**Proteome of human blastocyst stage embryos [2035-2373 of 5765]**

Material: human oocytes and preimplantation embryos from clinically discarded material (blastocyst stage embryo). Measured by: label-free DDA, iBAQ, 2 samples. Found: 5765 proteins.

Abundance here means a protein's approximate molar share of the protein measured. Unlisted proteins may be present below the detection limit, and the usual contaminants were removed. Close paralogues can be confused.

rank	gene_name	accession	protein_name	abundance (ppm)
2035	CENPM	Q9NSP4	Centromere protein M	18
2036	MANEAL	Q5VSG8	Glycoprotein endo-alpha-1,2-mannosidase-like protein	18
2037	DNTTIP2	Q5QJE6	Deoxynucleotidyltransferase terminal-interacting protein 2	18
2038	COMT	P21964	Catechol O-methyltransferase	18
2039	SNTB1	Q13884	Beta-1-syntrophin	18
2040	BRD1	O95696	Bromodomain-containing protein 1	18
2041	GOSR1	O95249	Golgi SNAP receptor complex member 1	18
2042	EBP	Q15125	3-beta-hydroxysteroid-Delta(8),Delta(7)-isomerase	18
2043	RTN4IP1	Q8WWV3	NAD(P)H oxidoreductase RTN4IP1, mitochondrial	18
2044	CCSER2	Q9H7U1	Serine-rich coiled-coil domain-containing protein 2	18
2045	ROBO1	Q9Y6N7	Roundabout homolog 1	18
2046	CCN1	O00622	CCN family member 1	18
2047	LMAN1	P49257	Protein ERGIC-53	18
2048	LRP8	Q14114	Low-density lipoprotein receptor-related protein 8	18
2049	APOE	P02649	Apolipoprotein E	18
2050	AP1G1	O43747	AP-1 complex subunit gamma-1	18
2051	RSU1	Q15404	Ras suppressor protein 1	18
2052	TBRG4	Q969Z0	FAST kinase domain-containing protein 4	18
2053	USP39	Q53GS9	Ubiquitin carboxyl-terminal hydrolase 39	18
2054	NAXD	Q8IW45	ATP-dependent (S)-NAD(P)H-hydrate dehydratase	17
2055	SRP9	P49458	Signal recognition particle 9 kDa protein	17
2056	TBC1D16	Q8TBP0	TBC1 domain family member 16	17
2057	KLHL7	Q8IXQ5	Kelch-like protein 7	17
2058	BLOC1S1	P78537	Biogenesis of lysosome-related organelles complex 1 subunit 1	17
2059	RALA	P11233	Ras-related protein Ral-A	17
2060	PPM1G	O15355	Protein phosphatase 1G	17
2061	POLR2A	P24928	DNA-directed RNA polymerase II subunit RPB1	17
2062	KIFBP	Q96EK5	KIF-binding protein	17
2063	RBM17	Q96I25	Splicing factor 45	17
2064	MICAL1	Q8TDZ2	[F-actin]-monooxygenase MICAL1	17
2065	INSIG1	O15503	Insulin-induced gene 1 protein	17
2066	AKT1	P31749	RAC-alpha serine/threonine-protein kinase	17
2067	SIPA1L2	Q9P2F8	Signal-induced proliferation-associated 1-like protein 2	17
2068	ZBTB46	Q86UZ6	Zinc finger and BTB domain-containing protein 46	17
2069	TFRC	P02786	Transferrin receptor protein 1	17
2070	VASP	P50552	Vasodilator-stimulated phosphoprotein	17
2071	SESN3	P58005	Sestrin-3	17
2072	PDE2A	O00408	cGMP-dependent 3',5'-cyclic phosphodiesterase	17
2073	UBFD1	O14562	Ubiquitin domain-containing protein UBFD1	17
2074	NDUFV1	P49821	NADH dehydrogenase [ubiquinone] flavoprotein 1, mitochondrial	17
2075	CGNL1	Q0VF96	Cingulin-like protein 1	17
2076	ATP2C1	P98194	Calcium-transporting ATPase type 2C member 1	17
2077	SLC25A20	O43772	Mitochondrial carnitine/acylcarnitine carrier protein	17
2078	SLX9	Q9NSI2	Ribosome biogenesis protein SLX9 homolog	17
2079	LAMA1	P25391	Laminin subunit alpha-1	17
2080	SART1	O43290	U4/U6.U5 tri-snRNP-associated protein 1	17
2081	GCAT	O75600	2-amino-3-ketobutyrate coenzyme A ligase, mitochondrial	17
2082	GOLPH3L	Q9H4A5	Golgi phosphoprotein 3-like	17
2083	NPHP3	Q7Z494	Nephrocystin-3	17
2084	RCN1	Q15293	Reticulocalbin-1	17
2085	MRPL20	Q9BYC9	Large ribosomal subunit protein bL20m	17
2086	ARHGAP17	Q68EM7	Rho GTPase-activating protein 17	17
2087	GTF2F2	P13984	General transcription factor IIF subunit 2	17
2088	CDS2	O95674	Phosphatidate cytidylyltransferase 2	17
2089	MRPS22	P82650	Small ribosomal subunit protein mS22	17
2090	PPOX	P50336	Protoporphyrinogen oxidase	17
2091	PGM3	O95394	Phosphoacetylglucosamine mutase	17
2092	SYT1	P21579	Synaptotagmin-1	17
2093	SRSF4	Q08170	Serine/arginine-rich splicing factor 4	17
2094	SNX5	Q9Y5X3	Sorting nexin-5	17
2095	OGDHL	Q9ULD0	2-oxoglutarate dehydrogenase-like, mitochondrial	17
2096	ARFGAP1	Q8N6T3	ADP-ribosylation factor GTPase-activating protein 1	17
2097	RRP1B	Q14684	Ribosomal RNA processing protein 1 homolog B	17
2098	EFHD1	Q9BUP0	EF-hand domain-containing protein D1	17
2099	EXOC4	Q96A65	Exocyst complex component 4	17
2100	AGK	Q53H12	Acylglycerol kinase, mitochondrial	17
2101	SUSD2	Q9UGT4	Sushi domain-containing protein 2	17
2102	ZNF576	Q9H609	Zinc finger protein 576	17
2103	PRXL2A	Q9BRX8	Peroxiredoxin-like 2A	17
2104	NOL6	Q9H6R4	Nucleolar protein 6	17
2105	TOE1	Q96GM8	Target of EGR1 protein 1	17
2106	MRPL50	Q8N5N7	Large ribosomal subunit protein mL50	17
2107	ITCH	Q96J02	E3 ubiquitin-protein ligase Itchy homolog	17
2108	CPD	O75976	Carboxypeptidase D	17
2109	EMC10	Q5UCC4	ER membrane protein complex subunit 10	17
2110	EXOSC10	Q01780	Exosome complex component 10	16
2111	ATR	Q13535	Serine/threonine-protein kinase ATR	16
2112	TBCCD1	Q9NVR7	TBCC domain-containing protein 1	16
2113	NDUFB8	O95169	NADH dehydrogenase [ubiquinone] 1 beta subcomplex subunit 8, mitochondrial	16
2114	STON2	Q8WXE9	Stonin-2	16
2115	TC2N	Q8N9U0	Tandem C2 domains nuclear protein	16
2116	SMARCA5	O60264	SWI/SNF-related matrix-associated actin-dependent regulator of chromatin subfamily A member 5	16
2117	EWSR1	Q01844	RNA-binding protein EWS	16
2118	CYLD	Q9NQC7	Ubiquitin carboxyl-terminal hydrolase CYLD	16
2119	PHF2	O75151	Lysine-specific demethylase PHF2	16
2120	OS9	Q13438	Protein OS-9	16
2121	NIT2	Q9NQR4	Omega-amidase NIT2	16
2122	AP2M1	Q96CW1	AP-2 complex subunit mu	16
2123	SPTLC2	O15270	Serine palmitoyltransferase 2	16
2124	MYBBP1A	Q9BQG0	Myb-binding protein 1A	16
2125	CCDC43	Q96MW1	Coiled-coil domain-containing protein 43	16
2126	CDK11A	Q9UQ88	Cyclin-dependent kinase 11A	16
2127	NAGK	Q9UJ70	N-acetyl-D-glucosamine kinase	16
2128	RBM12	Q9NTZ6	RNA-binding protein 12	16
2129	BNIP1	Q12981	Vesicle transport protein SEC20	16
2130	RPRD1A	Q96P16	Regulation of nuclear pre-mRNA domain-containing protein 1A	16
2131	GLYR1	Q49A26	Cytokine-like nuclear factor N-PAC	16
2132	RFC2	P35250	Replication factor C subunit 2	16
2133	CD63	P08962	CD63 antigen	16
2134	LZTFL1	Q9NQ48	Leucine zipper transcription factor-like protein 1	16
2135	DUSP28	Q4G0W2	Dual specificity phosphatase 28	16
2136	H2BC21/H2BC3/H2BC17/…	Q16778	Histone H2B type 2-E	16
2137	SARG	Q9BW04	Specifically androgen-regulated gene protein	16
2138	CDK6	Q00534	Cyclin-dependent kinase 6	16
2139	SEPTIN9	Q9UHD8	Septin-9	16
2140	GFPT2	O94808	Glutamine--fructose-6-phosphate aminotransferase [isomerizing] 2	16
2141	URI1	O94763	Unconventional prefoldin RPB5 interactor 1	16
2142	ZYX	Q15942	Zyxin	16
2143	STAM	Q92783	Signal transducing adapter molecule 1	16
2144	DIAPH1	O60610	Protein diaphanous homolog 1	16
2145	THRAP3	Q9Y2W1	Thyroid hormone receptor-associated protein 3	16
2146	FRG1	Q14331	Protein FRG1	16
2147	EBNA1BP2	Q99848	Probable rRNA-processing protein EBP2	16
2148	RBM25	P49756	RNA-binding protein 25	16
2149	TM9SF3	Q9HD45	Transmembrane 9 superfamily member 3	16
2150	RPF2	Q9H7B2	Ribosome production factor 2 homolog	16
2151	CCDC124	Q96CT7	Coiled-coil domain-containing protein 124	16
2152	GTF3C3	Q9Y5Q9	General transcription factor 3C polypeptide 3	16
2153	ATXN2L	Q8WWM7	Ataxin-2-like protein	16
2154	MRPS31	Q92665	Small ribosomal subunit protein mS31	16
2155	CORO1A	P31146	Coronin-1A	16
2156	CCDC86	Q9H6F5	Coiled-coil domain-containing protein 86	16
2157	PMM2	O15305	Phosphomannomutase 2	16
2158	RPRD1B	Q9NQG5	Regulation of nuclear pre-mRNA domain-containing protein 1B	16
2159	RBM12B	Q8IXT5	RNA-binding protein 12B	16
2160	SDCBP	O00560	Syntenin-1	16
2161	KIZ	Q2M2Z5	Centrosomal protein kizuna	16
2162	MRPS24	Q96EL2	Small ribosomal subunit protein uS3m	16
2163	GLB1	P16278	Beta-galactosidase	15
2164	TSEN15	Q8WW01	tRNA-splicing endonuclease subunit Sen15	15
2165	METTL9	Q9H1A3	Protein-L-histidine N-pros-methyltransferase	15
2166	STT3B	Q8TCJ2	Dolichyl-diphosphooligosaccharide--protein glycosyltransferase subunit STT3B	15
2167	AUP1	Q9Y679	Lipid droplet-regulating VLDL assembly factor AUP1	15
2168	NT5DC3	Q86UY8	5'-nucleotidase domain-containing protein 3	15
2169	TRIM71	Q2Q1W2	E3 ubiquitin-protein ligase TRIM71	15
2170	LYPLAL1	Q5VWZ2	Lysophospholipase-like protein 1	15
2171	L1TD1	Q5T7N2	LINE-1 type transposase domain-containing protein 1	15
2172	SIRT5	Q9NXA8	NAD-dependent protein deacylase sirtuin-5, mitochondrial	15
2173	MEPCE	Q7L2J0	7SK snRNA methylphosphate capping enzyme	15
2174	LTV1	Q96GA3	Protein LTV1 homolog	15
2175	HSPA14	Q0VDF9	Heat shock 70 kDa protein 14	15
2176	BAK1	Q16611	Bcl-2 homologous antagonist/killer	15
2177	PITPNB	P48739	Phosphatidylinositol transfer protein beta isoform	15
2178	ALG10/ALG10B	Q5BKT4	Dol-P-Glc:Glc(2)Man(9)GlcNAc(2)-PP-Dol alpha-1,2-glucosyltransferase	15
2179	KDM2B	Q8NHM5	Lysine-specific demethylase 2B	15
2180	PRKCQ	Q04759	Protein kinase C theta type	15
2181	SAP30BP	Q9UHR5	SAP30-binding protein	15
2182	DIAPH2	O60879	Protein diaphanous homolog 2	15
2183	MYLK	Q15746	Myosin light chain kinase, smooth muscle	15
2184	ABCB8	Q9NUT2	Mitochondrial potassium channel ATP-binding subunit	15
2185	DIS3	Q9Y2L1	Exosome complex exonuclease RRP44	15
2186	CNN2	Q99439	Calponin-2	15
2187	PROM1	O43490	Prominin-1	15
2188	TRAPPC9	Q96Q05	Trafficking protein particle complex subunit 9	15
2189	SF3B5	Q9BWJ5	Splicing factor 3B subunit 5	15
2190	C6orf132	Q5T0Z8	Uncharacterized protein C6orf132	15
2191	RAB8B	Q92930	Ras-related protein Rab-8B	15
2192	WDR18	Q9BV38	WD repeat-containing protein 18	15
2193	ILVBL	A1L0T0	2-hydroxyacyl-CoA lyase 2	15
2194	PDE12	Q6L8Q7	2',5'-phosphodiesterase 12	15
2195	U2SURP	O15042	U2 snRNP-associated SURP motif-containing protein	15
2196	LSM6	P62312	U6 snRNA-associated Sm-like protein LSm6	15
2197	FXR1	P51114	RNA-binding protein FXR1	15
2198	EMC7	Q9NPA0	Endoplasmic reticulum membrane protein complex subunit 7	15
2199	SCAMP1	O15126	Secretory carrier-associated membrane protein 1	15
2200	DNAJC16	Q9Y2G8	DnaJ homolog subfamily C member 16	15
2201	MRRF	Q96E11	Ribosome-recycling factor, mitochondrial	15
2202	EVPL	Q92817	Envoplakin	15
2203	GRB2	P62993	Growth factor receptor-bound protein 2	15
2204	DCUN1D1	Q96GG9	DCN1-like protein 1	15
2205	MYO1B	O43795	Unconventional myosin-Ib	15
2206	KLHDC9	Q8NEP7	Kelch domain-containing protein 9	15
2207	LRRC49	Q8IUZ0	Leucine-rich repeat-containing protein 49	15
2208	VPS13A	Q96RL7	Intermembrane lipid transfer protein VPS13A	15
2209	MRPS5	P82675	Small ribosomal subunit protein uS5m	15
2210	ZMYND11	Q15326	Zinc finger MYND domain-containing protein 11	15
2211	IRGQ	Q8WZA9	Immunity-related GTPase family Q protein	15
2212	CACHD1	Q5VU97	VWFA and cache domain-containing protein 1	15
2213	EIF1B	O60739	Eukaryotic translation initiation factor 1b	15
2214	LPCAT1	Q8NF37	Lysophosphatidylcholine acyltransferase 1	15
2215	ZNF100	Q8IYN0	Zinc finger protein 100	15
2216	PPP2R3A	Q06190	Serine/threonine-protein phosphatase 2A regulatory subunit B'' subunit alpha	15
2217	YME1L1	Q96TA2	ATP-dependent zinc metalloprotease YME1L1	15
2218	PMPCA	Q10713	Mitochondrial-processing peptidase subunit alpha	15
2219	CTSV	O60911	Cathepsin L2	15
2220	PREX1	Q8TCU6	Phosphatidylinositol 3,4,5-trisphosphate-dependent Rac exchanger 1 protein	15
2221	KRR1	Q13601	KRR1 small subunit processome component homolog	15
2222	EIF2B1	Q14232	Translation initiation factor eIF2B subunit alpha	15
2223	MRPS27	Q92552	Small ribosomal subunit protein mS27	15
2224	NDUFAF3	Q9BU61	NADH dehydrogenase [ubiquinone] 1 alpha subcomplex assembly factor 3	15
2225	SHARPIN	Q9H0F6	Sharpin	15
2226	NOP16	Q9Y3C1	Nucleolar protein 16	15
2227	GOLGA2	Q08379	Golgin subfamily A member 2	15
2228	UTP4	Q969X6	U3 small nucleolar RNA-associated protein 4 homolog	15
2229	OXCT1	P55809	Succinyl-CoA:3-ketoacid coenzyme A transferase 1, mitochondrial	15
2230	TNFAIP2	Q03169	Tumor necrosis factor alpha-induced protein 2	15
2231	TFAP2C	Q92754	Transcription factor AP-2 gamma	15
2232	BPNT1	O95861	3'(2'),5'-bisphosphate nucleotidase 1	15
2233	SYNDIG1	Q9H7V2	Synapse differentiation-inducing gene protein 1	15
2234	XPO7	Q9UIA9	Exportin-7	15
2235	MT-CYB	P00156	Cytochrome b	15
2236	VCPIP1	Q96JH7	Deubiquitinating protein VCPIP1	15
2237	SNX16	P57768	Sorting nexin-16	15
2238	RRP12	Q5JTH9	RRP12-like protein	15
2239	NDUFS6	O75380	NADH dehydrogenase [ubiquinone] iron-sulfur protein 6, mitochondrial	14
2240	UPP1	Q16831	Uridine phosphorylase 1	14
2241	DAG1	Q14118	Dystroglycan 1	14
2242	CDC37L1	Q7L3B6	Hsp90 co-chaperone Cdc37-like 1	14
2243	PALD1	Q9ULE6	Paladin	14
2244	ALDH18A1	P54886	Delta-1-pyrroline-5-carboxylate synthase	14
2245	PNP	P00491	Purine nucleoside phosphorylase	14
2246	OSBPL9	Q96SU4	Oxysterol-binding protein-related protein 9	14
2247	TMED1	Q13445	Transmembrane emp24 domain-containing protein 1	14
2248	AP1B1	Q10567	AP-1 complex subunit beta-1	14
2249	N4BP1	O75113	NEDD4-binding protein 1	14
2250	UTP14A	Q9BVJ6	U3 small nucleolar RNA-associated protein 14 homolog A	14
2251	TRIM46	Q7Z4K8	Tripartite motif-containing protein 46	14
2252	CD55	P08174	Complement decay-accelerating factor	14
2253	TRIP13	Q15645	Pachytene checkpoint protein 2 homolog	14
2254	TMEM132A	Q24JP5	Transmembrane protein 132A	14
2255	MRPL57	Q9BQC6	Large ribosomal subunit protein mL63	14
2256	PPIH	O43447	Peptidyl-prolyl cis-trans isomerase H	14
2257	SMC3	Q9UQE7	Structural maintenance of chromosomes protein 3	14
2258	POLE3	Q9NRF9	DNA polymerase epsilon subunit 3	14
2259	PSIP1	O75475	PC4 and SFRS1-interacting protein	14
2260	LRP12	Q9Y561	Low-density lipoprotein receptor-related protein 12	14
2261	ARPC5L	Q9BPX5	Actin-related protein 2/3 complex subunit 5-like protein	14
2262	SRRT	Q9BXP5	Serrate RNA effector molecule homolog	14
2263	ZNF428	Q96B54	Zinc finger protein 428	14
2264	NOB1	Q9ULX3	RNA-binding protein NOB1	14
2265	QSOX2	Q6ZRP7	Sulfhydryl oxidase 2	14
2266	PEX3	P56589	Peroxisomal biogenesis factor 3	14
2267	CAPN6	Q9Y6Q1	Calpain-6	14
2268	FAT1	Q14517	Protocadherin Fat 1	14
2269	DDX52	Q9Y2R4	Probable ATP-dependent RNA helicase DDX52	14
2270	CCDC102A	Q96A19	Coiled-coil domain-containing protein 102A	14
2271	RSBN1L	Q6PCB5	Lysine-specific demethylase RSBN1L	14
2272	DHRS7B	Q6IAN0	Dehydrogenase/reductase SDR family member 7B	14
2273	IAH1	Q2TAA2	Isoamyl acetate-hydrolyzing esterase 1 homolog	14
2274	PHF21A	Q96BD5	PHD finger protein 21A	14
2275	AVL9	Q8NBF6	Late secretory pathway protein AVL9 homolog	14
2276	ASDURF	L0R819	ASNSD1 upstream open reading frame protein	14
2277	MFHAS1	Q9Y4C4	Malignant fibrous histiocytoma-amplified sequence 1	14
2278	CNBP	P62633	CCHC-type zinc finger nucleic acid binding protein	14
2279	CYP51A1	Q16850	Lanosterol 14-alpha demethylase	14
2280	GTPBP3	Q969Y2	5-taurinomethyluridine-[tRNA] synthase subunit GTPB3, mitochondrial	14
2281	EDEM3	Q9BZQ6	ER degradation-enhancing alpha-mannosidase-like protein 3	14
2282	CSNK2B	P67870	Casein kinase II subunit beta	14
2283	PPP1CB	P62140	Serine/threonine-protein phosphatase PP1-beta catalytic subunit	14
2284	SPG7	Q9UQ90	Mitochondrial inner membrane m-AAA protease component paraplegin	14
2285	YBEY	P58557	Endoribonuclease YbeY	14
2286	ABL1	P00519	Tyrosine-protein kinase ABL1	14
2287	GCN1	Q92616	Stalled ribosome sensor GCN1	14
2288	PARD3	Q8TEW0	Partitioning defective 3 homolog	14
2289	SKP2	Q13309	S-phase kinase-associated protein 2	14
2290	DPYSL2	Q16555	Dihydropyrimidinase-related protein 2	14
2291	TDRP	Q86YL5	Testis development-related protein	14
2292	BUD13	Q9BRD0	BUD13 homolog	14
2293	RFLNB	Q8N5W9	Refilin-B	14
2294	EMG1	Q92979	Ribosomal RNA small subunit methyltransferase NEP1	14
2295	TMEM33	P57088	Transmembrane protein 33	14
2296	HAAO	P46952	3-hydroxyanthranilate 3,4-dioxygenase	14
2297	PHRF1	Q9P1Y6	PHD and RING finger domain-containing protein 1	14
2298	AKT1S1	Q96B36	Proline-rich AKT1 substrate 1	14
2299	LIN28B	Q6ZN17	Protein lin-28 homolog B	14
2300	HSBP1	O75506	Heat shock factor-binding protein 1	14
2301	EMILIN3	Q9NT22	EMILIN-3	14
2302	CLDN10	P78369	Claudin-10	14
2303	EMC2	Q15006	ER membrane protein complex subunit 2	14
2304	PRRC2C	Q9Y520	Protein PRRC2C	14
2305	NDUFS2	O75306	NADH dehydrogenase [ubiquinone] iron-sulfur protein 2, mitochondrial	14
2306	FAM219B	Q5XKK7	Protein FAM219B	14
2307	PAWR	Q96IZ0	PRKC apoptosis WT1 regulator protein	14
2308	NCAPH2	Q6IBW4	Condensin-2 complex subunit H2	14
2309	RGL3	Q3MIN7	Ral guanine nucleotide dissociation stimulator-like 3	14
2310	PTGES2	Q9H7Z7	Prostaglandin E synthase 2	14
2311	PIK3C2A	O00443	Phosphatidylinositol 4-phosphate 3-kinase C2 domain-containing subunit alpha	14
2312	KLC2	Q9H0B6	Kinesin light chain 2	14
2313	DLGAP4	Q9Y2H0	Disks large-associated protein 4	14
2314	MRPS7	Q9Y2R9	Small ribosomal subunit protein uS7m	13
2315	BCLAF1	Q9NYF8	Bcl-2-associated transcription factor 1	13
2316	NHSL1	Q5SYE7	NHS-like protein 1	13
2317	TXNDC9	O14530	Thioredoxin domain-containing protein 9	13
2318	SHFL	Q9NUL5	Shiftless antiviral inhibitor of ribosomal frameshifting protein	13
2319	PLRG1	O43660	Pleiotropic regulator 1	13
2320	RAB5C	P51148	Ras-related protein Rab-5C	13
2321	CPSF1	Q10570	Cleavage and polyadenylation specificity factor subunit 1	13
2322	CHD4	Q14839	Chromodomain-helicase-DNA-binding protein 4	13
2323	SNX4	O95219	Sorting nexin-4	13
2324	STT3A	P46977	Dolichyl-diphosphooligosaccharide--protein glycosyltransferase subunit STT3A	13
2325	CALD1	Q05682	Caldesmon	13
2326	ZPR1	O75312	Zinc finger protein ZPR1	13
2327	DENND10/DENND10P1	Q8TCE6	DENN domain-containing protein 10	13
2328	DHRS13	Q6UX07	Dehydrogenase/reductase SDR family member 13	13
2329	HSH2D	Q96JZ2	Hematopoietic SH2 domain-containing protein	13
2330	HSDL2	Q6YN16	Hydroxysteroid dehydrogenase-like protein 2	13
2331	ADISSP	Q9GZN8	Adipose-secreted signaling protein	13
2332	POLR2G	P62487	DNA-directed RNA polymerase II subunit RPB7	13
2333	HPS1	Q92902	BLOC-3 complex member HPS1	13
2334	NT5C3B	Q969T7	7-methylguanosine phosphate-specific 5'-nucleotidase	13
2335	CTNND1	O60716	Catenin delta-1	13
2336	FBXO7	Q9Y3I1	F-box only protein 7	13
2337	TRIM8	Q9BZR9	E3 ubiquitin-protein ligase TRIM8	13
2338	TRMT10A	Q8TBZ6	tRNA methyltransferase 10 homolog A	13
2339	CPNE3	O75131	Copine-3	13
2340	YTHDF2	Q9Y5A9	YTH domain-containing family protein 2	13
2341	TMPRSS2	O15393	Transmembrane protease serine 2	13
2342	SULT1A4/SULT1A3	P0DMN0	Sulfotransferase 1A4	13
2343	NUP98	P52948	Nuclear pore complex protein Nup98-Nup96	13
2344	DCTN1	Q14203	Dynactin subunit 1	13
2345	GPCPD1	Q9NPB8	Glycerophosphocholine phosphodiesterase GPCPD1	13
2346	GULP1	Q9UBP9	PTB domain-containing engulfment adapter protein 1	13
2347	ARIH1	Q9Y4X5	E3 ubiquitin-protein ligase ARIH1	13
2348	PLK1	P53350	Serine/threonine-protein kinase PLK1	13
2349	NOL11	Q9H8H0	Nucleolar protein 11	13
2350	TJP1	Q07157	Tight junction protein 1	13
2351	APEX2	Q9UBZ4	DNA-(apurinic or apyrimidinic site) endonuclease 2	13
2352	POLR3A	O14802	DNA-directed RNA polymerase III subunit RPC1	13
2353	GM2A	P17900	Ganglioside GM2 activator	13
2354	CPVL	Q9H3G5	Probable serine carboxypeptidase CPVL	13
2355	GINS3	Q9BRX5	DNA replication complex GINS protein PSF3	13
2356	CAP2	P40123	Adenylyl cyclase-associated protein 2	13
2357	S100A13	Q99584	Protein S100-A13	13
2358	FAHD1	Q6P587	Oxaloacetate tautomerase FAHD1, mitochondrial	13
2359	MRPL39	Q9NYK5	Large ribosomal subunit protein mL39	13
2360	GPATCH1	Q9BRR8	G patch domain-containing protein 1	13
2361	WDR36	Q8NI36	WD repeat-containing protein 36	13
2362	ZBTB10	Q96DT7	Zinc finger and BTB domain-containing protein 10	13
2363	KIF5A	Q12840	Kinesin heavy chain isoform 5A	13
2364	HDHD5	Q9BXW7	Haloacid dehalogenase-like hydrolase domain-containing 5	13
2365	NOLC1	Q14978	Nucleolar and coiled-body phosphoprotein 1	13
2366	TFG	Q92734	Protein TFG	13
2367	ADPRS	Q9NX46	ADP-ribosylhydrolase ARH3	13
2368	PLA2G3	Q9NZ20	Group 3 secretory phospholipase A2	13
2369	SMC2	O95347	Structural maintenance of chromosomes protein 2	13
2370	PPCS	Q9HAB8	Phosphopantothenate--cysteine ligase	13
2371	PRIM1	P49642	DNA primase small subunit	13
2372	GCLC	P48506	Glutamate--cysteine ligase catalytic subunit	13
2373	RBM10	P98175	RNA-binding protein 10	13